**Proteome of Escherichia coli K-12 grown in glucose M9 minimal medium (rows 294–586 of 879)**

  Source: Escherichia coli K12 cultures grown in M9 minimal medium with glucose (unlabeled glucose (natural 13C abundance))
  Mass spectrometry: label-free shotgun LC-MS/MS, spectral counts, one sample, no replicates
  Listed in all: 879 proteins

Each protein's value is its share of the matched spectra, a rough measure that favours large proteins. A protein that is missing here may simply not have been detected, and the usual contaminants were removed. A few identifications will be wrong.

| Gene | Accession | Protein | Share (ppm) |
| --- | --- | --- | --- |
| lrp | P0ACJ2 | Leucine-responsive regulatory protein | 830 |
| yjeI | A0A0H3JIN8 | Lipoprotein | 830 |
| AU473_13805 | A0AAN1ALP7 | TraT complement resistance protein | 830 |
| zapB | P0AF38 | Cell division protein ZapB | 790 |
| trpE | A0A0H3JEI3 | Anthranilate synthase component 1 | 790 |
| hflC | P0ABC5 | Modulator of FtsH protease HflC | 790 |
| accA | P0ABD6 | Acetyl-coenzyme A carboxylase carboxyl transferase subunit alpha | 790 |
| sufC | Q8X600 | SufBCD Fe-S cluster assembly scaffold protein | 790 |
| cysI | Q8X7U2 | Sulfite reductase [NADPH] hemoprotein beta-component | 790 |
| rplR | P0C020 | Large ribosomal subunit protein uL18 | 790 |
| dacA | P0AEB4 | D-alanyl-D-alanine carboxypeptidase DacA | 790 |
| ynhE | Q8X5Z1 | Uncharacterized protein | 790 |
| ydjA | P0ACY2 | Putative NAD(P)H nitroreductase YdjA | 790 |
| lepA | P60787 | Elongation factor 4 | 790 |
| zapG | P0ADW5 | Z-ring associated protein G | 790 |
| yqhD | Q8XBT8 | Aldehyde reductase | 790 |
| ybiT | P0A9U5 | Probable ATP-binding protein YbiT | 790 |
| ackA | P0A6A5 | Acetate kinase | 790 |
| surA | P0ABZ8 | Chaperone SurA | 790 |
| ahpF | Q8XBT4 | Alkyl hydroperoxide reductase subunit F | 790 |
| udp | Q8X8L3 | Uridine phosphorylase | 740 |
| bamD | P0AC04 | Outer membrane protein assembly factor BamD | 740 |
| purT | Q8XCJ9 | Formate-dependent phosphoribosylglycinamide formyltransferase | 740 |
| map | P0AE20 | Methionine aminopeptidase | 740 |
| nrdE | Q8X917 | Ribonucleoside-diphosphate reductase | 740 |
| ispG | P62622 | 4-hydroxy-3-methylbut-2-en-1-yl diphosphate synthase (flavodoxin) | 740 |
| yeaD | A0A0H3JHR2 | Putative glucose-6-phosphate 1-epimerase | 740 |
| cysN | Q8X7X7 | Sulfate adenylyltransferase subunit 1 | 740 |
| rpsS | P0A7U5 | Small ribosomal subunit protein uS19 | 740 |
| dld | Q8X666 | Quinone-dependent D-lactate dehydrogenase | 740 |
| rpmD | P0AG53 | Large ribosomal subunit protein uL30 | 740 |
| nfsB | Q8XBX3 | Oxygen-insensitive NAD(P)H nitroreductase | 740 |
| codA | Q8X690 | Cytosine/isoguanine deaminase | 740 |
| hisS | P60908 | Histidine--tRNA ligase | 700 |
| ybeZ | P0A9K5 | PhoH-like protein | 700 |
| mukB | Q8XDG0 | Chromosome partition protein MukB | 700 |
| recA | P0A7G8 | Protein RecA | 700 |
| gyrB | P0AES7 | DNA gyrase subunit B | 700 |
| maoP | P0ADN4 | Macrodomain Ori protein | 700 |
| tyrS | P0AGK0 | Tyrosine--tRNA ligase | 700 |
| prlC | Q8X5Q2 | oligopeptidase A | 700 |
| damX | Q8X826 | Cell division protein DamX | 700 |
| ychF | P0ABU3 | Ribosome-binding ATPase YchF | 700 |
| trpC | Q8X7B7 | Tryptophan biosynthesis protein TrpCF | 650 |
| rodZ | Q7ABM8 | Cytoskeleton protein RodZ | 650 |
| galM | Q8X944 | Aldose 1-epimerase | 650 |
| hupB | P0ACF6 | DNA-binding protein HU-beta | 650 |
| deoC | Q8XB36 | Deoxyribose-phosphate aldolase | 650 |
| apt | Q8XD48 | Adenine phosphoribosyltransferase | 650 |
| ppsA | Q8XEC4 | Phosphoenolpyruvate synthase | 650 |
| galF | P0AAB7 | UTP--glucose-1-phosphate uridylyltransferase | 650 |
| greA | P0A6W7 | Transcription elongation factor GreA | 650 |
| grxC | P0AC64 | Glutaredoxin 3 | 650 |
| guaC | Q8X984 | GMP reductase | 650 |
| grxB | P0AC61 | Glutaredoxin 2 | 650 |
| hldE | Q7AAQ7 | Bifunctional protein HldE | 650 |
| accB | P0ABE0 | Biotin carboxyl carrier protein of acetyl-CoA carboxylase | 650 |
| dolP | P64598 | Outer membrane lipoprotein DolP | 650 |
| bamB | Q8XAA9 | Outer membrane protein assembly factor BamB | 600 |
| galU | P0AEP5 | UTP--glucose-1-phosphate uridylyltransferase | 600 |
| clpA | P0ABI1 | ATP-dependent Clp protease ATP-binding subunit ClpA | 600 |
| dapB | P58209 | 4-hydroxy-tetrahydrodipicolinate reductase | 600 |
| pntB | P0AB69 | NAD(P) transhydrogenase subunit beta | 600 |
| trxA | P0AA27 | Thioredoxin 1 | 600 |
| selD | P66794 | Selenide, water dikinase | 600 |
| AU473_02595 | A0AAN1ADV0 | Acetolactate synthase | 600 |
| glgC | P0A6V3 | Glucose-1-phosphate adenylyltransferase | 600 |
| lolA | P61318 | Outer-membrane lipoprotein carrier protein | 600 |
| deoB | P0A6K8 | Phosphopentomutase | 600 |
| pdxB | Q8XCR0 | Erythronate-4-phosphate dehydrogenase | 600 |
| metL | Q8X767 | Bifunctional aspartokinase/homoserine dehydrogenase | 600 |
| ilvI | Q8X9Z6 | Acetolactate synthase | 560 |
| yicC | Q8XD97 | YicC family protein | 560 |
| katG1 | Q7A978 | Catalase-peroxidase 1 | 560 |
| AU473_04760 | A0AAN1E1N8 | RNA-binding transcriptional accessory protein | 560 |
| hisD | Q8X8T3 | Histidinol dehydrogenase | 560 |
| speA | Q8XCX9 | Biosynthetic arginine decarboxylase | 560 |
| gor | A0A0H3JIZ9 | Glutathione reductase | 560 |
| pepB | P58473 | Peptidase B | 560 |
| acuI | Q8X9C1 | Acryloyl-CoA reductase | 560 |
| cheZ | Q8XCG0 | Protein phosphatase CheZ | 560 |
| fliF | Q8XBB0 | Flagellar M-ring protein | 560 |
| mlaC | Q8X9J7 | Intermembrane phospholipid transport system binding protein MlaC | 560 |
| metF | Q8X766 | Methylenetetrahydrofolate reductase | 560 |
| pepP | Q8XD29 | Xaa-Pro aminopeptidase | 560 |
| hisB | Q9S5G5 | Histidine biosynthesis bifunctional protein HisB | 560 |
| yajC | P0ADZ9 | Sec translocon accessory complex subunit YajC | 560 |
| dcrB | A0A0H3JIV7 | Inner membrane lipoprotein DcrB | 560 |
| rbsB | Q8XAW6 | Ribose import binding protein RbsB | 510 |
| rlpA | Q8XBQ1 | Endolytic peptidoglycan transglycosylase RlpA | 510 |
| nrdF | Q8X916 | Ribonucleoside-diphosphate reductase subunit beta | 510 |
| ribH | P61717 | 6,7-dimethyl-8-ribityllumazine synthase | 510 |
| rpiA | P0A7Z2 | Ribose-5-phosphate isomerase A | 510 |
| rplT | P0A7L5 | Large ribosomal subunit protein bL20 | 510 |
| amn | P0AE13 | AMP nucleosidase | 510 |
| tatA | P69430 | Sec-independent protein translocase protein TatA | 510 |
| AU473_09420 | A0AAN1E2Q6 | Ancillary SecYEG translocon subunit | 510 |
| hisC | Q9S5G6 | Histidinol-phosphate aminotransferase | 510 |
| hscA | P0A6Z2 | Chaperone protein HscA | 510 |
| proV | Q8X914 | Quaternary amine transport ATP-binding protein | 510 |
| ygiM | P0ADU0 | Uncharacterized protein YgiM | 510 |
| rhlB | Q8XAT4 | ATP-dependent RNA helicase RhlB | 510 |
| A0A0H3JMP1 | A0A0H3JMP1 | Ribonuclease R | 510 |
| cheW | P0A966 | Chemotaxis protein CheW | 510 |
| proQ | Q8XCM4 | RNA chaperone ProQ | 510 |
| lpoA | Q8XAA5 | Penicillin-binding protein activator LpoA | 510 |
| ygfZ | Q8XD41 | tRNA-modifying protein YgfZ | 510 |
| glnB | P0A9Z3 | Nitrogen regulatory protein P-II 1 | 510 |
| pepD | Q8X7N8 | Cytosol non-specific dipeptidase | 460 |
| mtnN | P0AF14 | 5'-methylthioadenosine/S-adenosylhomocysteine nucleosidase | 460 |
| Z4343 | A0A0H3JKB0 | Glutathione S-transferase | 460 |
| tyrA | Q8X9E3 | T-protein | 460 |
| panB | Q8X929 | 3-methyl-2-oxobutanoate hydroxymethyltransferase | 460 |
| ndh | Q8X8G5 | Respiratory NADH dehydrogenase 2/cupric reductase | 460 |
| ynhC | A0A9Q7ECM4 | SUF system FeS cluster assembly SufBD core domain-containing protein | 460 |
| slyB | P0A906 | Outer membrane lipoprotein SlyB | 460 |
| cysD | Q8X7X4 | Sulfate adenylyltransferase subunit 2 | 460 |
| argC | Q8X732 | N-acetyl-gamma-glutamyl-phosphate reductase | 460 |
| manA | Q8X677 | Mannose-6-phosphate isomerase | 460 |
| yggE | P0ADS7 | Uncharacterized protein YggE | 460 |
| A0AAN1ADM7 | A0AAN1ADM7 | Uroporphyrinogen-III C-methyltransferase | 460 |
| maeA | Q8XAS9 | NAD-dependent malic enzyme | 460 |
| pgl | Q8X926 | 6-phosphogluconolactonase | 460 |
| emrA | Q8X905 | Multidrug efflux system protein | 460 |
| ydfG | Q8X505 | NADP-dependent 3-hydroxy acid dehydrogenase YdfG | 460 |
| yidC | P65625 | Membrane protein insertase YidC | 460 |
| dsbA | P0AEG5 | Thiol:disulfide interchange protein DsbA | 460 |
| livG | P0A9S8 | High-affinity branched-chain amino acid transport ATP-binding protein LivG | 460 |
| pepA | P68768 | Cytosol aminopeptidase | 460 |
| gatY | Q8X4R2 | D-tagatose-1,6-bisphosphate aldolase subunit GatY | 460 |
| proA | Q8X7N4 | Gamma-glutamyl phosphate reductase | 460 |
| iscR | P0AGL0 | HTH-type transcriptional regulator IscR | 460 |
| purR | P0ACP8 | HTH-type transcriptional repressor PurR | 460 |
| purD | Q8X612 | Phosphoribosylamine--glycine ligase | 460 |
| modA | Q8X931 | Molybdate ABC transporter periplasmic binding protein | 460 |
| dcyD | Q8XBC7 | D-cysteine desulfhydrase | 460 |
| leuD | Q8XA01 | 3-isopropylmalate dehydratase small subunit | 460 |
| glmU | P0ACC8 | Bifunctional protein GlmU | 460 |
| crp | P0ACK0 | cAMP-activated global transcriptional regulator CRP | 460 |
| murA | Q8X9J9 | UDP-N-acetylglucosamine 1-carboxyvinyltransferase | 460 |
| nagC | P0AF22 | N-acetylglucosamine repressor | 420 |
| yaeH | P62769 | UPF0325 protein YaeH | 420 |
| nlpA | Q8XC50 | Lipoprotein 28 | 420 |
| trpS | P67589 | Tryptophan--tRNA ligase | 420 |
| proB | P0A7B7 | Glutamate 5-kinase | 420 |
| ilvA | Q8X467 | L-threonine dehydratase | 420 |
| bglX | A0A6P3CSH9 | Periplasmic beta-glucosidase | 420 |
| hemY | P0ACB9 | Protein HemY | 420 |
| polA | Q8X8H1 | DNA polymerase I | 420 |
| hisG | Q8X8T4 | ATP phosphoribosyltransferase | 420 |
| ldhA | Q8X9Q7 | Fermentative D-lactate dehydrogenase | 420 |
| rpmB | P0A7M4 | Large ribosomal subunit protein bL28 | 420 |
| cyoA | Q8XE63 | Ubiquinol oxidase subunit 2 | 420 |
| dnaJ | Q8XA65 | Chaperone protein DnaJ | 420 |
| purE | P0AG19 | N5-carboxyaminoimidazole ribonucleotide mutase | 420 |
| uspA | P0AED2 | Universal stress protein A | 420 |
| glyQ | P67026 | Glycine--tRNA ligase alpha subunit | 420 |
| argA | P0A6C7 | Amino-acid acetyltransferase | 420 |
| rpmG | P0A7P1 | Large ribosomal subunit protein bL33 | 420 |
| slyD | P0A9L1 | FKBP-type peptidyl-prolyl cis-trans isomerase SlyD | 420 |
| dcp | Q8XB30 | Dipeptidyl carboxypeptidase | 420 |
| ilvE | P0AB82 | Branched-chain-amino-acid aminotransferase | 420 |
| atpH | P0ABA5 | ATP synthase subunit delta | 420 |
| mlaD | P64605 | Intermembrane phospholipid transport system binding protein MlaD | 420 |
| ssb | P0AGE2 | Single-stranded DNA-binding protein | 420 |
| cspE | P0A974 | Cold shock-like protein CspE | 420 |
| pncB | Q8XDE8 | Nicotinate phosphoribosyltransferase | 420 |
| ybeD | P0A8J6 | UPF0250 protein YbeD | 420 |
| yajG | A0A0H3JDT0 | Polymerase/proteinase | 420 |
| bioA | Q8X827 | Adenosylmethionine-8-amino-7-oxononanoate aminotransferase | 420 |
| der | P0A6P6 | GTPase Der | 420 |
| glmS | Q8XEG2 | Glutamine--fructose-6-phosphate aminotransferase [isomerizing] | 420 |
| artI | Q8X6N9 | Arginine transporter subunit | 420 |
| fumA | Q8X4P8 | Fumarate hydratase class I, aerobic | 420 |
| metB | Q8X768 | Cystathionine gamma-synthase | 420 |
| aroH | Q8X5W4 | Phospho-2-dehydro-3-deoxyheptonate aldolase, Trp-sensitive | 420 |
| kdsB | Q8XDG6 | 3-deoxy-manno-octulosonate cytidylyltransferase | 420 |
| gcvP | Q8XD33 | Glycine dehydrogenase (decarboxylating) | 370 |
| yceH | Q8X8M9 | UPF0502 protein YceH | 370 |
| asnA | P63624 | Aspartate--ammonia ligase | 370 |
| ribC | Q8X622 | Riboflavin synthase | 370 |
| pyrF | P58640 | Orotidine 5'-phosphate decarboxylase | 370 |
| flgH | P0A6S1 | Flagellar L-ring protein | 370 |
| speB | P60652 | Agmatinase | 370 |
| rpsN | P0AG61 | Small ribosomal subunit protein uS14 | 370 |
| osmE | P0ADB2 | Osmotically-inducible putative lipoprotein OsmE | 370 |
| exbB | P0ABU8 | Biopolymer transport protein ExbB | 370 |
| aroK | P0A6D9 | Shikimate kinase 1 | 370 |
| mdaB | P0AEY7 | NADPH:quinone oxidoreductase MdaB | 370 |
| yggL | A0A0H3JK82 | DUF469 domain-containing protein | 370 |
| hcxB | P58409 | Hydroxycarboxylate dehydrogenase B | 370 |
| cysS | Q8XCT9 | Cysteine--tRNA ligase | 370 |
| ompR | P0AA18 | DNA-binding dual transcriptional regulator OmpR | 370 |
| argB | P0A6C9 | Acetylglutamate kinase | 370 |
| ydjN | Q8XE15 | Transporter | 370 |
| arcA | P0A9Q3 | Aerobic respiration control protein ArcA | 370 |
| argS | Q8XCH2 | Arginine--tRNA ligase | 370 |
| panC | Q8X930 | Pantothenate synthetase | 370 |
| ybbN | A0A0H3JCF7 | Thioredoxin-like protein | 370 |
| livF | A0A0H3JI95 | High-affinity branched-chain amino acid transport ATP-binding protein | 370 |
| metN | P63356 | Methionine import ATP-binding protein MetN | 370 |
| lolB | P61321 | Outer-membrane lipoprotein LolB | 370 |
| narL | P0AF30 | Nitrate/nitrite response regulator protein NarL | 370 |
| fdx | P0A9R5 | 2Fe-2S ferredoxin | 370 |
| gcvT | Q8XD32 | Aminomethyltransferase | 370 |
| manZ | P69807 | PTS system mannose-specific EIID component | 370 |
| murC | P65471 | UDP-N-acetylmuramate--L-alanine ligase | 370 |
| moaC | P0A740 | Cyclic pyranopterin monophosphate synthase | 370 |
| kdgK | A0A0H3JQ30 | 2-dehydro-3-deoxygluconokinase | 370 |
| clpP | P0A6G9 | ATP-dependent Clp protease proteolytic subunit | 370 |
| yibN | P0AG29 | Uncharacterized protein YibN | 370 |
| lptM | P0ADN8 | LPS-assembly lipoprotein LptM | 320 |
| lpxD | P65323 | UDP-3-O-(3-hydroxymyristoyl)glucosamine N-acyltransferase | 320 |
| fur | P0A9B1 | Ferric uptake regulation protein | 320 |
| cysA | Q8XBJ8 | Sulfate/thiosulfate import ATP-binding protein CysA | 320 |
| rdgC | Q8XEA1 | Recombination-associated protein RdgC | 320 |
| bglA | Q8XD40 | 6-phospho-beta-glucosidase A cryptic | 320 |
| rpsO | Q8X9M2 | Small ribosomal subunit protein uS15 | 320 |
| flgM | Q8X8M4 | Negative regulator of flagellin synthesis | 320 |
| engB | Q8X8H0 | Probable GTP-binding protein EngB | 320 |
| srmB | A0AAN1AEU4 | ATP-dependent RNA helicase SrmB | 320 |
| dadA | P0A6J7 | D-amino acid dehydrogenase | 320 |
| efp | P0A6N6 | Elongation factor P | 320 |
| rpsP | P0A7T5 | Small ribosomal subunit protein bS16 | 320 |
| hinT | P0ACE8 | Purine nucleoside phosphoramidase | 320 |
| rplW | P0ADZ2 | Large ribosomal subunit protein uL23 | 320 |
| proX | P0AFM3 | Glycine betaine/proline betaine-binding periplasmic protein | 320 |
| sufA | Q8X5Z0 | Fe-S cluster assembly protein | 320 |
| potF | Q8X6R4 | Putrescine-binding periplasmic protein | 320 |
| nfsA | Q8X6S1 | Oxygen-insensitive NADPH nitroreductase | 320 |
| ycgR | Q8XDJ4 | Type III secretion system flagellar brake protein YcgR PilZN domain-containing protein | 320 |
| gshA | Q8X900 | Glutamate--cysteine ligase | 320 |
| ubiE | P0A888 | Ubiquinone/menaquinone biosynthesis C-methyltransferase UbiE | 320 |
| cysM | Q8XBK6 | Cysteine synthase | 320 |
| ybgF | Q8X964 | Cell division coordinator CpoB | 320 |
| ygaU | Q8X937 | Potassium binding protein Kbp | 320 |
| sufS | Q7ADI4 | Cysteine desulfurase | 320 |
| pspA | P0AFM7 | Phage shock protein A | 320 |
| exbD | P0ABV4 | Biopolymer transport protein ExbD | 320 |
| uspE | P0AAC2 | Universal stress protein E | 320 |
| dnaN | P0A990 | Beta sliding clamp | 320 |
| rnc | P0A7Y2 | Ribonuclease 3 | 320 |
| gpmB | P0A7A3 | Probable phosphoglycerate mutase GpmB | 320 |
| hslO | P0A6Y7 | 33 kDa chaperonin | 320 |
| osmY | A0A0H3JS36 | Osmotically-inducible protein Y | 320 |
| prfC | P0A7I6 | Peptide chain release factor 3 | 320 |
| cmk | P0A6I2 | Cytidylate kinase | 320 |
| msrB | P0A748 | Peptide methionine sulfoxide reductase MsrB | 320 |
| purM | Q8XAC5 | Phosphoribosylformylglycinamidine cyclo-ligase | 320 |
| ftsN | A0A5Q2EME8 | Cell division protein FtsN | 320 |
| yhiI | Q8X5R7 | Membrane protein | 320 |
| secD | P0AG91 | Protein translocase subunit SecD | 320 |
| yciK | Q8X7C3 | EmrKY-TolC system oxoacyl-(Acyl carrier protein) reductase | 320 |
| pckA | Q8X733 | Phosphoenolpyruvate carboxykinase (ATP) | 320 |
| sthA | Q8X727 | Soluble pyridine nucleotide transhydrogenase | 320 |
| pdxH | Q8X647 | Pyridoxine/pyridoxamine 5'-phosphate oxidase | 320 |
| aceB | Q8X609 | Malate synthase | 320 |
| yheS | P63390 | Probable ATP-binding protein YheS | 320 |
| yfiF | P0AGJ6 | Uncharacterized tRNA/rRNA methyltransferase YfiF | 320 |
| ffh | P0AGD9 | Signal recognition particle protein | 320 |
| nadA | Q8X963 | Quinolinate synthase | 280 |
| ygiN | P0ADU3 | Probable quinol monooxygenase YgiN | 280 |
| yfiA | P0AD51 | Ribosome-associated factor Y | 280 |
| sspA | P0ACA5 | Stringent starvation protein A | 280 |
| dsbC | P0AEG7 | Thiol:disulfide interchange protein DsbC | 280 |
| rraB | P0AF91 | Regulator of ribonuclease activity B | 280 |
| tehB | Q8X9V6 | Tellurite methyltransferase | 280 |
| purN | Q8XAC0 | Phosphoribosylglycinamide formyltransferase | 280 |
| speE | P66834 | Polyamine aminopropyltransferase | 280 |
| dut | P64007 | Deoxyuridine 5'-triphosphate nucleotidohydrolase | 280 |
| ycgC | A0A0H3JIM0 | phosphoenolpyruvate--glycerone phosphotransferase | 280 |
| pliG | Q8XDM8 | Periplasmic inhibitor of g-type lysozyme | 280 |
| purF | Q8XCR6 | Amidophosphoribosyltransferase | 280 |
| galE | Q8X942 | UDP-glucose 4-epimerase | 280 |
| rcsF | Q8X8W0 | Outer membrane lipoprotein RcsF | 280 |
| mlaA | Q7DBB0 | Phospholipid-binding lipoprotein | 280 |
| gmhA | P63225 | Phosphoheptose isomerase | 280 |
| ppiA | P0AFL5 | Peptidyl-prolyl cis-trans isomerase A | 280 |
| fabZ | P0A6Q8 | 3-hydroxyacyl-[acyl-carrier-protein] dehydratase FabZ | 280 |
| erpA | P0ACC5 | Iron-sulfur cluster insertion protein ErpA | 280 |
| lpoB | P0AB39 | Penicillin-binding protein activator LpoB | 280 |
| rraA | P0A8R2 | Regulator of ribonuclease activity A | 280 |
| yccU | Q8XD87 | CoA-binding protein | 280 |
| xseB | P0A8H1 | Exodeoxyribonuclease 7 small subunit | 280 |
| ushA | Q8XD35 | UDP-sugar hydrolase | 280 |
| moeA | A0A0H3JCV4 | Molybdopterin molybdenumtransferase | 280 |
| fbp | Q8XCF0 | Fructose-1,6-bisphosphatase class 1 | 280 |
| tap | Q8XCF7 | Methyl-accepting chemotaxis protein IV | 280 |
| ppnN | P0ADS0 | Pyrimidine/purine nucleotide 5'-monophosphate nucleosidase | 280 |
| uvrA | Q8X5U9 | UvrABC system protein A | 280 |
| ydgA | Q8X676 | DUF945 domain-containing protein | 280 |
| ybiX | Q8X7W8 | PKHD-type hydroxylase YbiX | 280 |
| nlpD | Q8X7Z3 | Murein hydrolase activator NlpD | 280 |